# OGA, O-GlcNAcase in Chlorocebus sabaeus [A0A0D9QZM8]

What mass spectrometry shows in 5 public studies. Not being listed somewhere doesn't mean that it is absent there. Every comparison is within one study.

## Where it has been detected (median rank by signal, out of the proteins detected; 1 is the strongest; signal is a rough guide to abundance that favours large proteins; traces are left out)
- COS-7 cells  no. 1200 of 7900 (1 study)
- Vero E6 cells (Chlorocebus sabaeus with Severe acute respiratory syndrome coronavirus 2)  no. 1000 of 4300 (4 studies, 740 to 1700)
- Vero E6 cells  no. 1300 of 5100 (2 studies, 470 to 2100)